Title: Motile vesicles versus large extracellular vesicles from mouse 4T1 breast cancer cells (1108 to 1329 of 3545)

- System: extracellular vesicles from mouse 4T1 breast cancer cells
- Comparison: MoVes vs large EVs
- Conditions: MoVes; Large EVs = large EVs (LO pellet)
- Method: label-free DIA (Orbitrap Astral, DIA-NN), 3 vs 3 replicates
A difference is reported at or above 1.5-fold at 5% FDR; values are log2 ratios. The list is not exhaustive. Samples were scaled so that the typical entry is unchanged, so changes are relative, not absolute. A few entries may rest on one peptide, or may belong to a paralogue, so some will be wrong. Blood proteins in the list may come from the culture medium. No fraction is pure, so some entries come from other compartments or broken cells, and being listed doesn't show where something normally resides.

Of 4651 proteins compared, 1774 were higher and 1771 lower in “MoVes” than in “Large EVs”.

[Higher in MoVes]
Gene	Protein id	Description	Log2 ratio	Replicates agreeing	q
Mars2	Q499X9	Methionine--tRNA ligase, mitochondrial	+2.8	3/3	3e-06
Ptcd1	Q8C2E4	Pentatricopeptide repeat-containing protein 1, mitochondrial	+2.8	3/3	7e-06
Galnt12	Q8BGT9	Polypeptide N-acetylgalactosaminyltransferase 12	+2.8	3/3	7e-07
Twnk	Q8CIW5	Twinkle mtDNA helicase	+2.8	3/3	9e-06
Cnpy4	Q8BQ47	Protein canopy homolog 4	+2.8	3/3	6e-06
Ndufa9	Q9DC69	NADH dehydrogenase [ubiquinone] 1 alpha subcomplex subunit 9, mitochondrial	+2.8	3/3	4e-07
Gfer	P56213	FAD-linked sulfhydryl oxidase ALR	+2.8	3/3	0.0002
Adpgk	Q8VDL4	ADP-dependent glucokinase	+2.8	3/3	2e-08
Mtpap	Q9D0D3	Poly(A) RNA polymerase, mitochondrial	+2.8	3/3	4e-07
Cyp51a1	Q8K0C4	Lanosterol 14-alpha demethylase	+2.8	3/3	3e-08
Ndufaf3	Q9JKL4	NADH dehydrogenase [ubiquinone] 1 alpha subcomplex assembly factor 3	+2.8	3/3	4e-06
St3gal2	Q11204	CMP-N-acetylneuraminate-beta-galactosamide-alpha-2,3-sialyltransferase 2	+2.8	3/3	4e-06
Tpbg	Q9Z0L0	Trophoblast glycoprotein	+2.8	3/3	5e-07
Ndufs7	Q9DC70	NADH dehydrogenase [ubiquinone] iron-sulfur protein 7, mitochondrial	+2.8	3/3	4e-08
Tfb1m	Q8JZM0	Dimethyladenosine transferase 1, mitochondrial	+2.8	3/3	0.0001
Nadk2	Q8C5H8	NAD kinase 2, mitochondrial	+2.8	3/3	6e-07
Q0VG49	Q0VG49	Uncharacterized protein C15orf61 homolog	+2.8	3/3	0.0002
Galnt7	Q80VA0	N-acetylgalactosaminyltransferase 7	+2.8	3/3	5e-08
Extl3	Q9WVL6	Exostosin-like 3	+2.8	3/3	2e-06
Evc2	Q8K1G2	Limbin	+2.8	3/3	5e-06
Acadl	P51174	Long-chain specific acyl-CoA dehydrogenase, mitochondrial	+2.8	3/3	3e-08
Mrm3	Q5ND52	rRNA methyltransferase 3, mitochondrial	+2.8	3/3	1e-05
Nectin2	P32507	Nectin-2	+2.7	3/3	3e-08
Ndufs3	Q9DCT2	NADH dehydrogenase [ubiquinone] iron-sulfur protein 3, mitochondrial	+2.7	3/3	1e-07
Trnt1	Q8K1J6	CCA tRNA nucleotidyltransferase 1, mitochondrial	+2.7	3/3	2e-07
Dnajb12	Q9QYI4	DnaJ homolog subfamily B member 12	+2.7	3/3	3e-06
Glce	Q9EPS3	D-glucuronyl C5-epimerase	+2.7	3/3	2e-06
Sdha	Q8K2B3	Succinate dehydrogenase [ubiquinone] flavoprotein subunit, mitochondrial	+2.7	3/3	3e-08
Ctsz	Q9WUU7	Cathepsin Z	+2.7	3/3	3e-08
Mtnd4	P03911	NADH-ubiquinone oxidoreductase chain 4	+2.7	3/3	7e-07
C1galt1	Q9JJ06	Glycoprotein-N-acetylgalactosamine 3-beta-galactosyltransferase 1	+2.7	3/3	5e-07
Mthfs	Q9D110	5-formyltetrahydrofolate cyclo-ligase	+2.7	3/3	0.0001
Ndufb6	Q3UIU2	NADH dehydrogenase [ubiquinone] 1 beta subcomplex subunit 6	+2.7	3/3	3e-07
Antkmt	Q501J2	Adenine nucleotide translocase lysine N-methyltransferase	+2.7	3/3	9e-06
Ndufaf4	Q9D1H6	NADH dehydrogenase [ubiquinone] 1 alpha subcomplex assembly factor 4	+2.7	3/3	2e-06
Prodh	Q9WU79	Proline dehydrogenase 1, mitochondrial	+2.7	3/3	3e-06
Uqcrfs1	Q9CR68	Cytochrome b-c1 complex subunit Rieske, mitochondrial	+2.7	3/3	2e-08
Ndufa7	Q9Z1P6	NADH dehydrogenase [ubiquinone] 1 alpha subcomplex subunit 7	+2.7	3/3	2e-06
Tnfrsf12a	Q9CR75	Tumor necrosis factor receptor superfamily member 12A	+2.7	3/3	5e-06
Matn2	O08746	Matrilin-2	+2.7	3/3	0.0002
Hyou1	Q9JKR6	Hypoxia up-regulated protein 1	+2.7	3/3	5e-08
Sema3e	P70275	Semaphorin-3E	+2.7	3/3	3e-05
Crot	Q9DC50	Peroxisomal carnitine O-octanoyltransferase	+2.7	3/3	6e-06
Gnptg	Q6S5C2	N-acetylglucosamine-1-phosphotransferase subunit gamma	+2.7	3/3	0.0002
Fam20b	Q8VCS3	Glycosaminoglycan xylosylkinase	+2.7	3/3	5e-07
Pgap2	Q3TQR0	Acyltransferase PGAP2	+2.7	3/3	0.0002
Hccs	P53702	Holocytochrome c-type synthase	+2.7	3/3	7e-06
Pdss1	Q33DR2	All trans-polyprenyl-diphosphate synthase PDSS1	+2.7	3/3	0.0004
Cox6b1	P56391	Cytochrome c oxidase subunit 6B1	+2.7	3/3	3e-08
Tor1b	Q9ER41	Torsin-1B	+2.7	3/3	2e-07
Golim4	Q8BXA1	Golgi integral membrane protein 4	+2.7	3/3	1e-05
Tmem259	Q8CIV2	Membralin	+2.7	3/3	4e-05
Mcub	Q810S1	Calcium uniporter regulatory subunit MCUb, mitochondrial	+2.7	3/3	7e-06
Rcn1	Q05186	Reticulocalbin-1	+2.7	3/3	5e-08
Pdp2	Q504M2	[Pyruvate dehydrogenase [acetyl-transferring]]-phosphatase 2, mitochondrial	+2.7	3/3	0.0003
Dnajc1	Q61712	DnaJ homolog subfamily C member 1	+2.7	3/3	0.002
Ndufb8	Q9D6J5	NADH dehydrogenase [ubiquinone] 1 beta subcomplex subunit 8, mitochondrial	+2.7	3/3	7e-07
Plscr2	Q9DCW2	Phospholipid scramblase 2	+2.7	3/3	2e-07
Plxnb2	B2RXS4	Plexin-B2	+2.7	3/3	1e-08
Tnfrsf22	Q9ER62	Tumor necrosis factor receptor superfamily member 22	+2.7	3/3	1e-06
Atp5mk	Q78IK2	ATP synthase F(0) complex subunit k, mitochondrial	+2.7	3/3	2e-07
Shmt2	Q9CZN7	Serine hydroxymethyltransferase, mitochondrial	+2.7	3/3	7e-08
Slc31a1	Q8K211	High affinity copper uptake protein 1	+2.7	3/3	2e-05
Nemp1	Q6ZQE4	Nuclear envelope integral membrane protein 1	+2.7	3/3	1e-05
Uqcr10	Q8R1I1	Cytochrome b-c1 complex subunit 9	+2.7	3/3	4e-07
Tor4a	Q8BH02	Torsin-4A	+2.7	3/3	1e-05
Bfar	Q8R079	Bifunctional apoptosis regulator	+2.7	3/3	4e-05
Tmem131	O70472	Transmembrane protein 131	+2.7	3/3	2e-05
Dnajb11	Q99KV1	DnaJ homolog subfamily B member 11	+2.7	3/3	4e-08
Adamts1	P97857	A disintegrin and metalloproteinase with thrombospondin motifs 1	+2.7	3/3	1e-06
Ndufb7	Q9CR61	NADH dehydrogenase [ubiquinone] 1 beta subcomplex subunit 7	+2.7	3/3	1e-07
Mtfp1	Q9CRB8	Mitochondrial fission process protein 1	+2.6	3/3	0.002
Gabarapl2	P60521	Gamma-aminobutyric acid receptor-associated protein-like 2	+2.6	3/3	7e-07
Dars2	Q8BIP0	Aspartate--tRNA ligase, mitochondrial	+2.6	3/3	8e-06
Galnt3	P70419	Polypeptide N-acetylgalactosaminyltransferase 3	+2.6	3/3	3e-08
Auh	Q9JLZ3	Methylglutaconyl-CoA hydratase, mitochondrial	+2.6	3/3	3e-06
Uqcrh	P99028	Cytochrome b-c1 complex subunit 6, mitochondrial	+2.6	3/3	3e-07
Dnajc16	Q80TN4	DnaJ homolog subfamily C member 16	+2.6	3/3	0.0009
B3GNT2	Q9Z222	N-acetyllactosaminide beta-1,3-N-acetylglucosaminyltransferase 2	+2.6	3/3	9e-07
Mtx2	O88441	Metaxin-2	+2.6	3/3	1e-07
B3galt6	Q91Z92	Beta-1,3-galactosyltransferase 6	+2.6	3/3	1e-05
Txndc15	Q6P6J9	Thioredoxin domain-containing protein 15	+2.6	3/3	8e-07
Gba1	P17439	Lysosomal acid glucosylceramidase	+2.6	3/3	1e-07
Galnt2	Q6PB93	Polypeptide N-acetylgalactosaminyltransferase 2	+2.6	3/3	3e-08
Ext2	P70428	Exostosin-2	+2.6	3/3	1e-06
Tmtc3	Q8BRH0	Protein O-mannosyl-transferase TMTC3	+2.6	3/3	3e-08
Kiaa2013	Q91X21	Uncharacterized protein KIAA2013	+2.6	3/3	6e-07
Chid1	Q922Q9	Chitinase domain-containing protein 1	+2.6	3/3	5e-07
Tm2d2	Q8R0I4	TM2 domain-containing protein 2	+2.6	3/3	2e-06
Ifnar1	P33896	Interferon alpha/beta receptor 1	+2.6	3/3	9e-05
Scarf2	P59222	Scavenger receptor class F member 2	+2.6	3/3	8e-05
H6pd	Q8CFX1	GDH/6PGL endoplasmic bifunctional protein	+2.6	3/3	2e-07
Ndufb3	Q9CQZ6	NADH dehydrogenase [ubiquinone] 1 beta subcomplex subunit 3	+2.6	3/3	1e-07
Entpd5	Q9WUZ9	Ectonucleoside triphosphate diphosphohydrolase 5	+2.6	3/3	5e-05
Sema4b	Q62179	Semaphorin-4B	+2.6	3/3	7e-07
Scap	Q6GQT6	Sterol regulatory element-binding protein cleavage-activating protein	+2.6	3/3	1e-05
Sigmar1	O55242	Sigma non-opioid intracellular receptor 1	+2.6	3/3	0.0003
Sirt5	Q8K2C6	NAD-dependent protein deacylase sirtuin-5, mitochondrial	+2.6	3/3	0.0008
Ech1	O35459	Delta(3,5)-Delta(2,4)-dienoyl-CoA isomerase, mitochondrial	+2.6	3/3	3e-07
Ldlr	P35951	Low-density lipoprotein receptor	+2.6	3/3	4e-08
Npc1	O35604	NPC intracellular cholesterol transporter 1	+2.6	3/3	3e-07
Gtpbp10	Q8K013	GTP-binding protein 10	+2.6	3/3	2e-05
Hscb	Q8K3A0	Iron-sulfur cluster co-chaperone protein HscB	+2.6	3/3	4e-05
Mttp	O08601	Microsomal triglyceride transfer protein large subunit	+2.6	3/3	4e-07
Tspan3	Q9QY33	Tetraspanin-3	+2.6	3/3	2e-06
Acot2	Q9QYR9	Acyl-coenzyme A thioesterase 2, mitochondrial	+2.6	3/3	1e-06
Mtch2	Q791V5	Mitochondrial carrier homolog 2	+2.6	3/3	5e-08
Tax1bp3	Q9DBG9	Tax1-binding protein 3	+2.6	3/3	7e-07
Ndufa12	Q7TMF3	NADH dehydrogenase [ubiquinone] 1 alpha subcomplex subunit 12	+2.6	3/3	5e-08
Itga3	Q62470	Integrin alpha-3	+2.6	3/3	5e-08
Tmx4	Q8C0L0	Thioredoxin-related transmembrane protein 4	+2.6	3/3	1e-06

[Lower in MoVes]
Gene	Accession	Description	Log2 ratio	Replicates agreeing	q
Myo5a	Q99104	Unconventional myosin-Va	-2.6	3/3	3e-06
Aco1	P28271	Cytoplasmic aconitate hydratase	-2.6	3/3	1e-06
Tes	P47226	Testin	-2.6	3/3	3e-06
Ccdc22	Q9JIG7	Coiled-coil domain-containing protein 22	-2.6	2/2	0.04
Psmd5	Q8BJY1	26S proteasome non-ATPase regulatory subunit 5	-2.6	3/3	6e-07
Get3	O54984	ATPase GET3	-2.6	3/3	2e-06
Mcm3	P25206	DNA replication licensing factor MCM3	-2.6	3/3	2e-05
Nap1l4	Q78ZA7	Nucleosome assembly protein 1-like 4	-2.6	3/3	1e-07
Pfdn1	Q9CWM4	Prefoldin subunit 1	-2.5	3/3	9e-07
Stk4	Q9JI11	Serine/threonine-protein kinase 4	-2.5	2/2	0.02
Mov10	P23249	Putative helicase MOV-10	-2.5	3/3	1e-07
Cbr1	P48758	Carbonyl reductase [NADPH] 1	-2.5	3/3	2e-05
Pmm2	Q9Z2M7	Phosphomannomutase 2	-2.5	3/3	0.0001
Arl3	Q9WUL7	ADP-ribosylation factor-like protein 3	-2.5	3/3	3e-07
Nsf	P46460	Vesicle-fusing ATPase	-2.5	3/3	1e-06
Paics	Q9DCL9	Bifunctional phosphoribosylaminoimidazole carboxylase/phosphoribosylaminoimidazole succinocarboxamide synthetase	-2.5	3/3	2e-07
Uba6	Q8C7R4	Ubiquitin-like modifier-activating enzyme 6	-2.5	3/3	3e-06
Npnt	Q91V88	Nephronectin	-2.5	3/3	1e-05
Klc1	O88447	Kinesin light chain 1	-2.5	3/3	0.0001
Atg7	Q9D906	Ubiquitin-like modifier-activating enzyme ATG7	-2.5	3/3	0.005
Rplp1	P47955	Large ribosomal subunit protein P1	-2.5	3/3	0.02
Fez2	Q6TYB5	Fasciculation and elongation protein zeta-2	-2.5	2/2	0.004
Eif5	P59325	Eukaryotic translation initiation factor 5	-2.5	3/3	9e-06
Aldh1b1	Q9CZS1	Aldehyde dehydrogenase X, mitochondrial	-2.5	3/3	0.0007
Psmg1	Q9JK23	Proteasome assembly chaperone 1	-2.5	3/3	8e-06
Ppp6r3	Q922D4	Serine/threonine-protein phosphatase 6 regulatory subunit 3	-2.5	3/3	8e-06
Cnbp	P53996	CCHC-type zinc finger nucleic acid binding protein	-2.5	3/3	3e-05
Wdr6	Q99ME2	tRNA (34-2'-O)-methyltransferase regulator WDR6	-2.5	3/3	0.0002
Capn2	O08529	Calpain-2 catalytic subunit	-2.5	3/3	1e-07
Ncbp1	Q3UYV9	Nuclear cap-binding protein subunit 1	-2.5	2/2	0.0001
Septin9	Q80UG5	Septin-9	-2.5	3/3	1e-07
Mlkl	Q9D2Y4	Mixed lineage kinase domain-like protein	-2.5	3/3	2e-06
Rap1a	P62835	Ras-related protein Rap-1A	-2.5	3/3	0.0009
Nudt4	Q8R2U6	Diphosphoinositol polyphosphate phosphohydrolase 2	-2.5	2/2	0.0006
Cdk6	Q64261	Cyclin-dependent kinase 6	-2.5	3/3	4e-06
Nup155	Q99P88	Nuclear pore complex protein Nup155	-2.5	3/3	0.0002
Rab5b	P61021	Ras-related protein Rab-5B	-2.5	3/3	8e-05
Ranbp9	P69566	Ran-binding protein 9	-2.5	2/2	0.0002
Anxa2	P07356	Annexin A2	-2.5	3/3	4e-08
Wdr43	Q6ZQL4	WD repeat-containing protein 43	-2.5	3/3	0.003
Sgta	Q8BJU0	Small glutamine-rich tetratricopeptide repeat-containing protein alpha	-2.5	3/3	2e-07
Aldh3a1	P47739	Aldehyde dehydrogenase, dimeric NADP-preferring	-2.5	3/3	3e-06
Trip13	Q3UA06	Pachytene checkpoint protein 2 homolog	-2.5	3/3	3e-05
Lrch1	P62046	Leucine-rich repeat and calponin homology domain-containing protein 1	-2.5	3/3	2e-05
Lsm8	Q6ZWM4	U6 snRNA-associated Sm-like protein LSm8	-2.5	3/3	1e-05
Acaca	Q5SWU9	Acetyl-CoA carboxylase 1	-2.5	3/3	5e-07
Cand1	Q6ZQ38	Cullin-associated NEDD8-dissociated protein 1	-2.5	3/3	1e-07
Frk	Q922K9	Tyrosine-protein kinase FRK	-2.5	3/3	3e-05
Usp15	Q8R5H1	Ubiquitin carboxyl-terminal hydrolase 15	-2.5	3/3	3e-05
Lrrc47	Q505F5	Leucine-rich repeat-containing protein 47	-2.5	3/3	0.0005
Srsf5	O35326	Serine/arginine-rich splicing factor 5	-2.5	2/2	0.0004
Psmc3	O88685	26S proteasome regulatory subunit 6A	-2.5	3/3	2e-07
Cnot1	Q6ZQ08	CCR4-NOT transcription complex subunit 1	-2.5	3/3	0.0003
Ilf3	Q9Z1X4	Interleukin enhancer-binding factor 3	-2.5	3/3	1e-06
Ppp3r1	Q63810	Calcineurin subunit B type 1	-2.5	3/3	0.0004
Flii	Q9JJ28	Protein flightless-1 homolog	-2.5	3/3	4e-05
Ptpn9	O35239	Tyrosine-protein phosphatase non-receptor type 9	-2.5	3/3	1e-06
Lmnb1	P14733	Lamin-B1	-2.5	3/3	1e-05
Camk2d	Q6PHZ2	Calcium/calmodulin-dependent protein kinase type II subunit delta	-2.5	3/3	0.0002
Psmd4	O35226	26S proteasome non-ATPase regulatory subunit 4	-2.5	3/3	0.002
Nploc4	P60670	Nuclear protein localization protein 4 homolog	-2.5	3/3	0.004
Larp1	Q6ZQ58	La-related protein 1	-2.5	3/3	0.003
Fhip2a	Q8CDM8	FHF complex subunit HOOK interacting protein 2A	-2.5	2/2	0.0002
Ncapd2	Q8K2Z4	Condensin complex subunit 1	-2.4	3/3	0.01
Urah	Q9CRB3	5-hydroxyisourate hydrolase	-2.4	2/2	0.0002
Gapvd1	Q6PAR5	GTPase-activating protein and VPS9 domain-containing protein 1	-2.4	3/3	6e-07
Map2k1	P31938	Dual specificity mitogen-activated protein kinase kinase 1	-2.4	2/2	0.0001
Ppp2cb	P62715	Serine/threonine-protein phosphatase 2A catalytic subunit beta isoform	-2.4	3/3	2e-06
Dpysl2	O08553	Dihydropyrimidinase-related protein 2	-2.4	3/3	6e-07
Bysl	O54825	Bystin	-2.4	2/2	0.002
Mtrex	Q9CZU3	Exosome RNA helicase MTR4	-2.4	2/2	0.003
Rabggta	Q9JHK4	Geranylgeranyl transferase type-2 subunit alpha	-2.4	3/3	7e-07
Capn1	O35350	Calpain-1 catalytic subunit	-2.4	3/3	9e-07
Vps29	Q9QZ88	Vacuolar protein sorting-associated protein 29	-2.4	3/3	3e-06
Pkm	P52480	Pyruvate kinase PKM	-2.4	3/3	5e-08
Nek9	Q8K1R7	Serine/threonine-protein kinase Nek9	-2.4	2/2	5e-05
Oas1a	P11928	2'-5'-oligoadenylate synthase 1A	-2.4	3/3	0.02
Septin2	P42208	Septin-2	-2.4	3/3	1e-07
Prkca	P20444	Protein kinase C alpha type	-2.4	3/3	5e-06
Rai14	Q9EP71	Ankycorbin	-2.4	3/3	2e-06
Cars1	Q9ER72	Cysteine--tRNA ligase, cytoplasmic	-2.4	3/3	1e-07
Carhsp1	Q9CR86	Calcium-regulated heat stable protein 1	-2.4	3/3	3e-05
Nans	Q99J77	N-acetylneuraminate-9-phosphate synthase	-2.4	3/3	9e-07
Aip	O08915	AH receptor-interacting protein	-2.4	3/3	2e-05
Edf1	Q9JMG1	Endothelial differentiation-related factor 1	-2.4	2/2	0.02
Cul5	Q9D5V5	Cullin-5	-2.4	3/3	3e-05
Cops5	O35864	COP9 signalosome complex subunit 5	-2.4	3/3	4e-06
Bloc1s2	Q9CWG9	Biogenesis of lysosome-related organelles complex 1 subunit 2	-2.4	2/2	0.0002
Ppa1	Q9D819	Inorganic pyrophosphatase	-2.4	3/3	5e-07
S100a16	Q9D708	Protein S100-A16	-2.4	3/3	3e-05
Prkacb	P68181	cAMP-dependent protein kinase catalytic subunit beta	-2.4	3/3	6e-05
Nherf2	Q9JHL1	Na(+)/H(+) exchange regulatory cofactor NHE-RF2	-2.4	3/3	4e-05
Mvd	Q99JF5	Diphosphomevalonate decarboxylase	-2.4	2/2	0.003
Pgm3	Q9CYR6	Phosphoacetylglucosamine mutase	-2.4	3/3	7e-05
Impdh2	P24547	Inosine-5'-monophosphate dehydrogenase 2	-2.4	3/3	1e-07
Atg3	Q9CPX6	Ubiquitin-like-conjugating enzyme ATG3	-2.4	2/2	0.0002
Syncrip	Q7TMK9	Heterogeneous nuclear ribonucleoprotein Q	-2.4	3/3	4e-08
Vps13a	Q5H8C4	Intermembrane lipid transfer protein VPS13A	-2.4	3/3	9e-05
Mat2b	Q99LB6	Methionine adenosyltransferase 2 subunit beta	-2.4	3/3	4e-06
Tbc1d17	Q8BYH7	TBC1 domain family member 17	-2.4	3/3	4e-05
Snx1	Q9WV80	Sorting nexin-1	-2.4	3/3	1e-05
Dtnb	O70585	Dystrobrevin beta	-2.4	2/2	0.002
Ssrp1	Q08943	FACT complex subunit SSRP1	-2.4	3/3	3e-06
Myl6	Q60605	Myosin light polypeptide 6	-2.4	3/3	1e-06
Gars1	Q9CZD3	Glycine--tRNA ligase	-2.4	3/3	5e-07
Ddx6	P54823	Probable ATP-dependent RNA helicase DDX6	-2.4	3/3	3e-06
Cul1	Q9WTX6	Cullin-1	-2.4	3/3	9e-07
Naca	P70670	Nascent polypeptide-associated complex subunit alpha, muscle-specific form	-2.4	3/3	4e-06
Tsc22d1	P62500	TSC22 domain family protein 1	-2.4	2/2	0.0001
Dcaf8	Q8N7N5	DDB1- and CUL4-associated factor 8	-2.4	3/3	3e-06
Vps53	Q8CCB4	Vacuolar protein sorting-associated protein 53 homolog	-2.4	2/2	0.01